## Ubiquitin carboxyl-terminal hydrolase 25 (USP25), Homo sapiens (entries 1 to 159 of 318)

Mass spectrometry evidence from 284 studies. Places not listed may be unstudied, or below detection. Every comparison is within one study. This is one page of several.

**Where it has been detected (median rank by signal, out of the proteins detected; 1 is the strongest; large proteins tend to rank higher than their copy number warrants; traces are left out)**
RCC4 cells [rank 740 of 6300 (1 study)]
dermal microvascular endothelial cells [rank 1000 of 6500 (1 study)]
brain endothelial cells [rank 1300 of 8500 (1 study)]
kidney endothelial cells [rank 1400 of 8500 (1 study)]
lung endothelial cells [rank 1400 of 8500 (1 study)]
liver endothelial cells [rank 1500 of 8400 (1 study)]
cardiac endothelial cells [rank 1500 of 8400 (1 study)]
aortic endothelial cells [rank 1500 of 8600 (1 study)]
blood outgrowth endothelial cells [rank 1500 of 8300 (1 study)]
DU145 cells [rank 1500 of 6200 (2 studies, 990 to 2000)]
iPSC-derived macrophages [rank 1800 of 9100 (1 study)]
cardiac organoids [rank 1700 of 6600 (1 study)]
pleura [rank 1700 of 5500 (1 study)]
lung microvascular endothelial cells [rank 1600 of 4600 (1 study)]
HEK293 Flp-In cells [rank 2200 of 8400 (1 study)]
NALM-6 cells [rank 2200 of 8100 (1 study)]
ARPE-19 cells [rank 2300 of 8300 (1 study)]
OCI-Ly1 cells [rank 2400 of 7900 (1 study)]
dermal lymphatic endothelial cells [rank 1900 of 4600 (1 study)]
THP-1 macrophages (Homo sapiens with Vaccinia virus) [rank 2500 of 7200 (1 study)]
1321N1 cells [rank 3300 of 11000 (1 study)]
GP2d cells [rank 2500 of 6200 (1 study)]
NIH:OVCAR-3 cells [rank 2300 of 4900 (1 study)]
urothelial cells (Homo sapiens with BK polyomavirus) [rank 2800 of 7500 (1 study)]
urothelial cells [rank 2800 of 7500 (1 study)]
placenta barrier model [rank 2700 of 7000 (1 study)]
LPS141 cells [rank 2900 of 8200 (1 study)]
kidney tubular epithelial cells [rank 3100 of 9200 (1 study)]
SW1990 cells [rank 2700 of 7000 (1 study)]
OVCAR-8 cells [rank 2700 of 6300 (2 studies, 1700 to 3800)]
white matter [rank 2900 of 6900 (1 study)]
LM2 cells [rank 3000 of 7400 (1 study)]
renal proximal tubular epithelial cells [rank 3100 of 7500 (1 study)]
iPSC-derived cardiomyocytes [rank 3400 of 8800 (2 studies, 770 to 6000)]
renal proximal tubular epithelial cells (Homo sapiens with BK polyomavirus) [rank 3100 of 7500 (1 study)]
HT-1080 cells [rank 3400 of 8500 (2 studies, 2900 to 3800)]
peripheral blood mononuclear cells [rank 2900 of 6300 (3 studies, 2600 to 4600)]
HEK293A cells [rank 2400 of 4400 (1 study)]
mesenchymal stem cells [rank 3100 of 6900 (2 studies, 2800 to 3400)]
Huh7 cells [rank 3800 of 10000 (2 studies, 2900 to 4800)]
OVCAR-3 cells [rank 3500 of 8700 (2 studies, 3300 to 3700)]
A431 cells [rank 3400 of 7900 (1 study)]
LS180 cells [rank 4000 of 11000 (1 study)]
low-grade serous ovarian cancer cells [rank 2200 of 3400 (1 study)]
JJN-3 cells [rank 3500 of 8400 (1 study)]
HL-60 cells [rank 2900 of 5600 (2 studies, 2300 to 3500)]
HT-29 cells [rank 3300 of 7500 (3 studies, 3000 to 6000)]
HUVEC [rank 3600 of 8500 (3 studies, 1500 to 3700)]
KURAMOCHI cells [rank 2800 of 5100 (1 study)]
skeletal muscle [rank 2700 of 4900 (2 studies, 2400 to 3000)]
blood neutrophils [rank 2800 of 5000 (1 study)]
CD34+ hematopoietic stem/progenitor cells [rank 3300 of 7000 (1 study)]
cultured adipocytes [rank 3100 of 6000 (1 study)]
KCNR cells [rank 3700 of 8700 (1 study)]
embryoid bodies [rank 3400 of 7200 (1 study)]
EA.hy926 cells [rank 3600 of 7900 (2 studies, 3400 to 3800)]
mature monocyte-derived dendritic cells (Homo sapiens with human herpesvirus 2) [rank 2500 of 3800 (1 study)]
H441 cells [rank 3600 of 7700 (2 studies, 3500 to 3600)]
MM6 cells [rank 3100 of 5900 (1 study)]
HaCaT cells (Homo sapiens with Human alphaherpesvirus 1) [rank 3100 of 5800 (1 study)]
mammary epithelial and breast cancer cell lines [rank 2700 of 4300 (1 study)]
OV81.2 cells [rank 3500 of 7200 (1 study)]
organotypic epidermis [rank 3400 of 6700 (1 study)]
UT-7 cells [rank 3100 of 5900 (1 study)]
A549-ACE2 cells (Homo sapiens with Severe acute respiratory syndrome coronavirus 2) [rank 3300 of 6300 (1 study)]
naive T cells [rank 3000 of 5400 (1 study)]
HFFF-TERT fibroblasts (Homo sapiens with Human betaherpesvirus 5) [rank 3500 of 7000 (2 studies, 3100 to 3800)]
foreskin fibroblasts [rank 3500 of 7200 (1 study)]
SK-OV-3 cells [rank 2900 of 4800 (3 studies, 2700 to 3100)]
colorectal cancer organoids [rank 3300 of 6400 (1 study)]
HMC3 cells [rank 3800 of 8200 (1 study)]
monocyte-derived mature dendritic cells (Homo sapiens with Human alphaherpesvirus 2) [rank 2600 of 3900 (1 study)]
mesangial cells [rank 3500 of 6800 (1 study)]
endothelial colony forming cells [rank 3800 of 8300 (1 study)]
TEX cells [rank 3400 of 6800 (1 study)]
RS4;11 cells [rank 3200 of 5800 (1 study)]
RC-K8 cells [rank 3700 of 7800 (1 study)]
NCI-H929 cells [rank 3900 of 8500 (1 study)]
SK-MEL-147 cells [rank 3800 of 8000 (1 study)]
osteoblasts [rank 3600 of 7100 (1 study)]
GSC456 glioblastoma stem cells [rank 3500 of 7000 (1 study)]
macrophages [rank 2600 of 3900 (1 study)]
SET-2 cells [rank 3300 of 5900 (1 study)]
T cells [rank 2800 of 4400 (1 study)]
K562 cells [rank 3700 of 7400 (12 studies, middle half 2500 to 4500)]
colon cancer cells [rank 3400 of 6100 (1 study)]
hTERT RPE-1 cells [rank 3800 of 7800 (2 studies, 2600 to 5000)]
HEK293 cells [rank 3800 of 7700 (12 studies, middle half 3200 to 4200)]
A549-ACE2 cells [rank 3400 of 6300 (1 study)]
brain microvascular endothelial cells [rank 3100 of 5100 (4 studies, 2800 to 3400)]
prefrontal cortex [rank 4000 of 8500 (1 study)]
A-498 cells [rank 3700 of 7400 (1 study)]
trophoblast stem cells [rank 3100 of 5200 (2 studies, 2500 to 3800)]
KBM-7 cells [rank 3800 of 7500 (1 study)]
transplanted colon organoids [rank 3600 of 6700 (1 study)]
monocyte-derived mature dendritic cells (Homo sapiens with Human alphaherpesvirus 1) [rank 2700 of 3900 (1 study)]
MDA-MB-468 cells [rank 4100 of 8800 (2 studies, 3700 to 4500)]
VCaP cells [rank 3700 of 7100 (1 study)]
cancer cell lines [rank 3800 of 7300 (1 study)]
KG-1 cells [rank 3400 of 6000 (1 study)]
HEL92.1.7 cells [rank 3400 of 5800 (1 study)]
aortic smooth muscle cells [rank 3200 of 5300 (1 study)]
pelvis bone marrow [rank 3300 of 5500 (1 study)]
synovial membrane [rank 3700 of 7000 (1 study)]
prostate cancer organoids [rank 3700 of 7100 (1 study)]
vertebra bone marrow [rank 3300 of 5400 (1 study)]
induced pluripotent stem cells [rank 4000 of 8000 (7 studies, 2600 to 5600)]
NCI-H1975 cells [rank 4000 of 7900 (1 study)]
HFFF2 cells [rank 3600 of 6700 (1 study)]
Mono-Mac-6 cells [rank 3400 of 6000 (1 study)]
hippocampus [rank 3300 of 5300 (1 study)]
cultured breast cell line [rank 3700 of 6900 (1 study)]
monocyte-derived macrophages [rank 3400 of 5800 (2 studies, 3200 to 3600)]
Ewing sarcoma cells [rank 3900 of 7300 (1 study)]
umbilical vein endothelial cells [rank 3600 of 6200 (2 studies, 3500 to 3600)]
giant cell tumor of bone cells [rank 3800 of 7000 (1 study)]
SKM-1 cells [rank 3500 of 6000 (1 study)]
iPSC-derived microglia [rank 3600 of 6500 (1 study)]
KG-1a cells [rank 3500 of 6000 (1 study)]
DLD-1 cells [rank 4300 of 8900 (3 studies, 3900 to 4700)]
HFFF-TERT fibroblasts [rank 3800 of 6900 (2 studies, 3600 to 4000)]
embryonic stem cells [rank 4400 of 9000 (3 studies, 2600 to 6000)]
Flp-In 293 cells [rank 4000 of 7700 (1 study)]
skin fibroblasts [rank 3900 of 7300 (2 studies)]
NCI-H2030 cells [rank 4100 of 7900 (1 study)]
SK-MEL-2 cells [rank 4100 of 8000 (1 study)]
memory T cells [rank 3400 of 5500 (1 study)]
HFFF-TERT fibroblasts (Homo sapiens with Vaccinia virus) [rank 3900 of 6900 (2 studies, 3500 to 4200)]
BLM cells [rank 4100 of 7700 (1 study)]
HFFF-TERT fibroblasts (Homo sapiens with human cytomegalovirus) [rank 3500 of 5800 (1 study)]
lung [rank 4600 of 9800 (2 studies, 4500 to 4700)]
CA1 region of hippocampus [rank 3400 of 5300 (1 study)]
IGROV1 cells [rank 3400 of 5200 (1 study)]
OECM-1 cells [rank 3800 of 6700 (1 study)]
iPSC-derived neurons [rank 4100 of 7600 (2 studies, 2900 to 5300)]
Panc-1 cells [rank 4200 of 7800 (3 studies, 2300 to 5500)]
induced hepatocytes [rank 3600 of 5900 (1 study)]
pancreatic cancer cells [rank 4000 of 7000 (2 studies, 3600 to 4400)]
LS1034 cells [rank 4200 of 7900 (1 study)]
fibroblasts (Homo sapiens with Murine respirovirus) [rank 4100 of 7300 (1 study)]
MRC-5 cells [rank 3700 of 5900 (1 study)]
fibroblasts [rank 4100 of 7300 (1 study)]
synovial fibroblasts [rank 3700 of 6000 (1 study)]
lymphoma cell lines [rank 4600 of 9100 (1 study)]
PC-3 cells [rank 4200 of 7500 (3 studies, 3700 to 4600)]
MV4-11 cells [rank 4000 of 6700 (3 studies, 3800 to 5300)]
liver [rank 4200 of 7500 (2 studies, 3600 to 4700)]
Jurkat cells [rank 4200 of 7600 (4 studies, 3700 to 6400)]
SIG-M5 cells [rank 3700 of 5800 (1 study)]
2-cell embryo [rank 3800 of 6100 (1 study)]
bronchial epithelial cells [rank 3600 of 5500 (1 study)]
SUM159PT cells [rank 4100 of 7200 (1 study)]
HFFF2 cells (Homo sapiens with Human betaherpesvirus 5) [rank 4000 of 6800 (1 study)]
A549 cells (Homo sapiens with Influenza A virus) [rank 4600 of 8800 (2 studies, 3600 to 5600)]
bronchial epithelial cells (Homo sapiens with Severe acute respiratory syndrome coronavirus 2) [rank 3600 of 5400 (1 study)]
osteosarcoma cells [rank 4100 of 7100 (1 study)]
MDA-MB-231 cells [rank 4700 of 9300 (5 studies, 2000 to 5000)]
ME-1 cells [rank 3800 of 5800 (1 study)]
SCaBER cells [rank 3600 of 5400 (1 study)]